**Micu2 Calcium uptake protein 2, mitochondrial in Mus musculus [Q8CD10]**

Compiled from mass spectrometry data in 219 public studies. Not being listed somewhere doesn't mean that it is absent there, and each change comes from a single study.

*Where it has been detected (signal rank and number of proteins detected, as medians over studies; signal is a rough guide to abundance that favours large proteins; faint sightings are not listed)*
mini-oocytes | rank 240 of 6000 (1 study)
full-grown oocytes | rank 600 of 3200 (2 studies, 360 to 850)
germinal vesicle oocytes | rank 670 of 3800 (2 studies, 620 to 720)
colon epithelium (Mus musculus with Citrobacter rodentium) | rank 960 of 6300 (1 study)
oocytes | rank 710 of 2800 (6 studies, 280 to 1200)
oocytes and preimplantation embryos | rank 720 of 2600 (1 study)
blood myeloid cells | rank 1100 of 6000 (1 study)
2-cell embryo | rank 610 of 1800 (2 studies, 560 to 660)
metaphase II oocytes | rank 600 of 1600 (1 study)
1-cell embryo | rank 680 of 2000 (2 studies, 600 to 770)
intestinal villus | rank 500 of 1000 (1 study)
4-cell embryo | rank 650 of 1700 (4 studies, 570 to 1900)
morula | rank 780 of 2400 (4 studies, 730 to 2000)
intestinal epithelial cells | rank 1400 of 7300 (1 study)
8-cell embryo | rank 740 of 1900 (4 studies, 600 to 1900)
colon epithelial cells | rank 1500 of 5800 (4 studies, 990 to 2200)
peritoneal macrophages | rank 1700 of 6800 (1 study)
muscle-tendon junction | rank 1200 of 3400 (1 study)
large intestine | rank 1900 of 7300 (1 study)
Hepa 1-6 cells | rank 1700 of 6100 (2 studies, 680 to 2800)
late 2-cell embryo | rank 1600 of 5200 (2 studies, 1400 to 1800)
small intestine | rank 1800 of 6000 (2 studies, 1600 to 1900)
diaphragm | rank 1800 of 6100 (1 study)
colon | rank 2100 of 7500 (5 studies, 1800 to 2800)
C2C12 myotubes | rank 1800 of 5300 (2 studies, 1500 to 2100)
calvarial osteoblasts | rank 1700 of 4800 (1 study)
tendon | rank 1500 of 3600 (1 study)
late 1-cell embryo | rank 1800 of 5200 (2 studies, 1700 to 1900)
MII oocytes | rank 1800 of 5200 (3 studies, 660 to 2000)
small intestine epithelium | rank 1600 of 4200 (2 studies, 1400 to 1900)
intestinal crypts | rank 1500 of 3800 (2 studies, 1100 to 2000)
blastocyst | rank 1700 of 4200 (3 studies, 870 to 2900)
soleus muscle | rank 1800 of 4900 (4 studies, 1100 to 2200)
skeletal muscle | rank 1700 of 3800 (5 studies, 1300 to 3600)
ileum | rank 2200 of 6100 (1 study)
gastric epithelial cells | rank 1800 of 4400 (1 study)
intestinal organoids | rank 2000 of 5300 (2 studies, 1900 to 2200)
Hoxb8-derived neutrophils | rank 1800 of 3900 (1 study)
proximal colon | rank 2200 of 5900 (1 study)
testis | rank 2600 of 8400 (3 studies, 2500 to 5500)
GT1-7 cells | rank 1800 of 4200 (1 study)
distal colon | rank 2200 of 6000 (1 study)
C2C12 cells | rank 2500 of 7200 (1 study)
bone marrow neutrophils | rank 2000 of 4100 (2 studies, 1700 to 2200)
iKras PDAC cells | rank 2200 of 5100 (1 study)
lung fibroblasts | rank 2600 of 7100 (1 study)
peritoneal mast cells | rank 2100 of 4700 (1 study)
intestine | rank 2800 of 8000 (1 study)
fibroblasts | rank 2500 of 6400 (2 studies, 2400 to 2600)
podocytes | rank 2300 of 5500 (2 studies, 1800 to 2800)
γδT17 cells | rank 2600 of 6100 (1 study)
lung neutrophils | rank 2100 of 4000 (2 studies, 1800 to 2400)
lymph node fibroblastic reticular cells | rank 1700 of 2800 (1 study)
peritoneal exudate cells | rank 2300 of 4700 (1 study)
jejunum | rank 2800 of 6700 (2 studies, 2200 to 3400)
tenocytes | rank 2700 of 6200 (1 study)
cecum | rank 2200 of 4200 (1 study)
KPK cells | rank 2100 of 3700 (1 study)
primary myoblasts | rank 2500 of 5000 (2 studies, 2400 to 2500)
KP-1 cells | rank 2100 of 3600 (1 study)
MIN6 cells | rank 3200 of 8300 (1 study)
pancreatic cancer organoids | rank 2600 of 5100 (1 study)
glomeruli | rank 3600 of 9700 (1 study)
bEnd.3 cells | rank 2700 of 5300 (2 studies, 2500 to 2800)
liver endothelial cells | rank 2300 of 4100 (1 study)
kidney glomerulus | rank 3400 of 8800 (1 study)
embryonic fibroblasts | rank 2900 of 5900 (20 studies, middle half 2400 to 3200)
glomerulus | rank 2900 of 6200 (4 studies, 2200 to 4000)
activated CD4+ T cells | rank 2600 of 4800 (1 study)
muscle stem cells | rank 3000 of 5900 (2 studies, 2500 to 3400)
paw skin | rank 3200 of 6900 (2 studies, 2600 to 3900)
B cells | rank 3400 of 7500 (1 study)
pericytes | rank 2800 of 5000 (1 study)
hepatoma cells | rank 3600 of 8600 (1 study)
mast cells | rank 3200 of 6600 (1 study)
AML12 cells | rank 3100 of 5800 (2 studies, 2500 to 3700)
astrocytes | rank 3200 of 6100 (1 study)
heart left ventricle | rank 2900 of 5000 (1 study)
NIH-3T3 cells | rank 3300 of 6200 (4 studies, 2400 to 4400)
bone marrow-derived macrophages | rank 3400 of 6300 (5 studies, 1900 to 4400)
kidney | rank 3500 of 6800 (3 studies, 3500 to 5300)
nucleus pulposus | rank 2800 of 4300 (1 study)
LLC cells | rank 3200 of 5500 (1 study)
splenic red pulp macrophages | rank 3500 of 6400 (1 study)
macrophages | rank 3300 of 5500 (2 studies, 2800 to 3800)
sciatic nerve | rank 3600 of 6700 (2 studies, 3600 to 3700)
lung | rank 4000 of 7900 (7 studies, 2500 to 5400)
kidney tubules | rank 3500 of 6100 (2 studies, 3300 to 3700)
liver sinusoidal endothelial cells | rank 3600 of 6500 (1 study)
NSC-34 cells | rank 3600 of 6300 (1 study)
preosteoclasts | rank 3400 of 5600 (1 study)
stomach | rank 4100 of 7700 (3 studies, 2600 to 4900)
liver | rank 3600 of 6000 (11 studies, middle half 3200 to 4200)
cortical astrocytes | rank 3800 of 6500 (1 study)
Paneth cells | rank 3200 of 4600 (1 study)
brain endothelial cells | rank 3800 of 6400 (2 studies, 3300 to 4300)
J774A.1 cells | rank 3700 of 5900 (1 study)
colon (Mus musculus with Citrobacter rodentium) | rank 3300 of 4700 (1 study)
cardiac outflow tract | rank 3800 of 6200 (1 study)
CD8+ T cells | rank 4100 of 7100 (7 studies, 2900 to 4900)
hepatocytes | rank 4100 of 7100 (2 studies, 3300 to 4900)
embryo head | rank 4200 of 7400 (1 study)
ML-1 cells | rank 4100 of 7000 (1 study)
lung adenocarcinoma cells | rank 3700 of 5500 (1 study)
RAW264.7 cells | rank 3700 of 5500 (2 studies, 3100 to 4300)
ovary | rank 3900 of 5900 (1 study)
BV-2 cells | rank 4600 of 8100 (1 study)
hippocampal neurons | rank 4400 of 7300 (2 studies, 3500 to 5200)
lymph node T cells | rank 4400 of 7000 (1 study)
brown adipose tissue | rank 4700 of 7900 (1 study)
spleen | rank 5000 of 8700 (2 studies, 4900 to 5100)
spinal cord stem cell cultures | rank 4700 of 7700 (1 study)
cortical neurons | rank 4400 of 6500 (2 studies, 4100 to 4600)
MutuDC cells | rank 4400 of 6400 (1 study)
thymus | rank 4900 of 8000 (1 study)
CD4+ T cells | rank 4700 of 7100 (3 studies, 3900 to 4700)
hematopoietic progenitor cells | rank 4500 of 6600 (1 study)
blood progenitor cells | rank 5100 of 8300 (1 study)
IMG microglial cells | rank 4900 of 7700 (2 studies, 4600 to 5300)
Neuro-2a cells | rank 4800 of 7200 (2 studies, 4600 to 5000)
activated B cells | rank 5000 of 7800 (2 studies, 4700 to 5200)
pancreatic islets | rank 5200 of 8500 (2 studies, 4600 to 5800)
spinal cord macrophages | rank 5200 of 8400 (1 study)
visceral adipose tissue | rank 5300 of 8700 (1 study)
B16-F10 cells | rank 4900 of 7400 (1 study)
subcutaneous adipose tissue | rank 5400 of 8700 (1 study)
pancreas | rank 5200 of 7900 (1 study)
brain | rank 5100 of 7500 (2 studies, 3800 to 6400)
Th2 cells | rank 5000 of 7200 (1 study)
forebrain | rank 5200 of 7600 (1 study)
dorsal root ganglion | rank 5700 of 8800 (2 studies, 5100 to 6300)
gonadal white adipocytes | rank 5300 of 7600 (1 study)
primary neurons | rank 6200 of 9200 (1 study)

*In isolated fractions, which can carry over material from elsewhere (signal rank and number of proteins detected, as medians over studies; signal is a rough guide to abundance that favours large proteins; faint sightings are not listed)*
embryonic fibroblasts, chromatin gradient fraction 4 | rank 480 of 1900 (1 study)
induced regulatory T cells, cell surface | rank 660 of 2400 (1 study)
C2C12 cells, nucleus | rank 1600 of 5800 (1 study)

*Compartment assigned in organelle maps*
mitochondrion | liver, RAW264.7 cells

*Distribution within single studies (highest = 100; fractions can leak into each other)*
podocytes 100, glomerular endothelial cells 37, mesangial cells 32
large intestine 100, small intestine 91, stomach 64, lung 35, down to subcutaneous white adipose tissue 14
paw skin 100, sciatic nerve 58, dorsal spinal cord 36, dorsal root ganglion 35
fractions of 4T1 cells: blebbisomes 100, 2800 g pellet 65, motile vesicles 18, large extracellular vesicles 17, down to small extracellular vesicles 7

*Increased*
activated vs naive — primary B cells from mouse lymph nodes — 1.6-fold (n=3)
germline Ucp1 knockout vs wild type — brown adipose tissue of adult mice — 1.5-fold (n=8)
high-fat diet vs normal chow diet — interscapular brown adipose tissue of mice — 1.5-fold (n=4)
CYLD-deficient vs wild-type, day 3 of reprogramming — mouse embryonic fibroblasts and early iPSC colonies during reprogramming with Yamanaka factors — 1.7-fold (n=3)
CYLD-deficient vs wild-type, day 4 of reprogramming — mouse embryonic fibroblasts and early iPSC colonies during reprogramming with Yamanaka factors — 1.7-fold (n=3)
50 nM rapamycin (40 h) vs DMSO in Elp3 knockout cells — mouse EPP2 pancreatic cancer cells with doxycycline-induced Cas9 — 1.6-fold (n=5)
Ssbp1 knockout vs control — ultrapure mitochondria isolated from hearts of 11-week-old mice — 1.8-fold (n=5)
Ssbp1 knockout vs control — ultrapure mitochondria isolated from hearts of 17-week-old mice — 1.5-fold (n=5)
cardiac-specific Cox10 knockout vs wild type — heart of young mice — 1.6-fold (n=5)
day 4 neutrophils vs day 0 progenitors, control cells — neutrophils differentiated from mouse Hoxb8 cells for 4 days vs mouse Hoxb8 cell-derived progenitors, before differentiation — 5.3-fold (n=3)
IMT vs vehicle, both on a chow diet — liver tissue of adult male C57BL/6N mice on a chow diet — 2-fold (n=3)
IMT vs vehicle, both on a chow diet — ultrapure mitochondria isolated from liver of adult male C57BL/6N mice on a chow diet — 2.8-fold (n=3)
IMT vs vehicle, both on a high-fat diet — ultrapure mitochondria isolated from liver of adult male C57BL/6N mice on a high-fat diet — 2.3-fold (n=3)
liver-specific Lonp1 knockout vs wild type — liver of mice — 1.9-fold (n=3)
32 °C vs 37 °C, both in 350 mOsm/l medium — quiescent primary lung fibroblasts from mice, grown to confluence in culture — 1.4-fold (n=2)
postnatal day 5 vs day 2 — oocytes isolated from mouse ovaries — 2.3-fold (n=6)
postnatal day 15 vs day 10 — oocytes isolated from mouse ovaries — 1.5-fold (n=6)
ERK inhibitor (24 h) vs DMSO — primary myoblasts isolated from mouse gastrocnemius muscle and expanded in culture — 1.8-fold (n=3)
early pachytene vs zygotene spermatocytes — sorted male germ cells from mouse testis — 1.6-fold (n=3)
Mov10l1 conditional knockout vs littermate control — testes of adult mice — 6.6-fold (n=5)
NHWD870 (4 mg/kg, 3 weeks) vs untreated — testis of six-week-old male C57 mice — 1.5-fold (n=3)

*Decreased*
blastocyst vs full-grown oocyte — blastocysts from C57BL/6J female x PWK/PhJ male mice, cultured in vitro from 8-cell embryos vs full-grown oocytes of C57BL/6J female mice — 3-fold (n=2)
Usp30 knockout vs wild type, both restimulated with anti-CD3 for 4.5 h plus cycloheximide — in vitro activated cytotoxic T lymphocytes from mouse, maintained in IL-2 — 2.3-fold (n=4)
muscle-specific Taz knockout vs wild type, both on high-fat control diet — gastrocnemius muscle of adult male mice — 2.9-fold (n=5)
muscle-specific Taz knockout vs wild type, both on high-fat diet with fish oil — gastrocnemius muscle of adult male mice — 1.8-fold (n=4)
Neisseria OMVs (50 µg/mL, 24 h) vs PBS — mouse macrophages in culture — 1.6-fold (n=3)
IL-4 vs untreated — cultured primary mouse mast cells — 1.7-fold (n=4)
IL-4 and IL-33 vs untreated — cultured primary mouse mast cells — 1.9-fold (n=4)
IgE, IL-4 and IL-33 vs untreated — cultured primary mouse mast cells — 1.6-fold (n=4)
early diplotene vs late pachytene spermatocytes — sorted male germ cells from mouse testis — 2.7-fold (n=3)

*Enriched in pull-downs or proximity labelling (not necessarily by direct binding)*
doxycycline-induced V2 complementation vs no doxycycline — BiCAP GFP-trap pull-downs of FAM134B1-Venus fragment complexes from C2C12 myotubes — 2.3-fold (n=4)

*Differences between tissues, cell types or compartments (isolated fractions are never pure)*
podocytes vs endothelial cells — Mus musculus — 2.7-fold higher (n=5)
epithelial cell-enriched fraction vs whole jejunum tissue — Mus musculus — 1.9-fold higher (n=9)